Hectd3 (E3 ubiquitin-protein ligase HECTD3) in Rattus norvegicus [F1LVZ9]

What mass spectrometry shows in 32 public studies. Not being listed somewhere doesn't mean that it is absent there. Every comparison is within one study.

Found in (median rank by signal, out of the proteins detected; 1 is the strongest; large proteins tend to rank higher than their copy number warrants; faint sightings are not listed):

• liver | rank 2000 of 4600 (3 studies, 1500 to 3400)
• hippocampus | rank 2200 of 5600 (5 studies, 780 to 2900)
• neurointermediate lobe of pituitary | rank 2800 of 7000 (1 study)
• frontal cortex | rank 2600 of 5800 (2 studies, 2500 to 2700)
• INS-1E cells | rank 3600 of 10000 (1 study)
• trigeminal ganglion | rank 2500 of 4800 (1 study)
• PC12 cells | rank 2400 of 3900 (1 study)
• prostate | rank 2400 of 3900 (1 study)
• heart | rank 3300 of 6700 (1 study)
• nucleus accumbens | rank 3100 of 5900 (2 studies, 1700 to 4500)
• primitive heart tube | rank 3400 of 7100 (1 study)
• cerebellum molecular layer | rank 2900 of 5100 (1 study)
• lung | rank 3600 of 7600 (2 studies, 2700 to 4500)
• testis | rank 3100 of 5600 (1 study)
• Sertoli cells | rank 2800 of 4400 (1 study)
• cerebellar white matter | rank 2900 of 4900 (1 study)
• cortical neurons | rank 2900 of 4700 (1 study)
• NR8383 cells | rank 3300 of 6000 (1 study)
• heart primordium | rank 3700 of 7200 (1 study)
• INS-1 cells | rank 3100 of 5000 (1 study)
• cultured neuronal cells | rank 3500 of 6300 (1 study)
• kidney | rank 3800 of 7300 (3 studies, 2700 to 3900)
• spinal cord | rank 3900 of 6700 (2 studies, 3700 to 4100)

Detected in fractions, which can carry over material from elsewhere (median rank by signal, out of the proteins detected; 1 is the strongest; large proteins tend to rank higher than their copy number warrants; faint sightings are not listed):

• brain, synaptic vesicles | rank 460 of 3200 (1 study)
• liver, microsomes | rank 1500 of 5400 (1 study)
• INS-1E cells, cytoplasm | rank 1700 of 6800 (1 study)

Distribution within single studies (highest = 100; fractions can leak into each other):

• fractions of INS-1E cells: cytoplasm 100, whole 33, nucleus 10, membranes 4

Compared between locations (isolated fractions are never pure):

• cytoplasm vs total lysate — Rattus norvegicus INS-1E cells — 2.1-fold higher (n=3)
• membrane fraction vs total lysate — Rattus norvegicus INS-1E cells — 9.2-fold lower (n=3)
• nucleus vs total lysate — Rattus norvegicus INS-1E cells — 3.6-fold lower (n=3)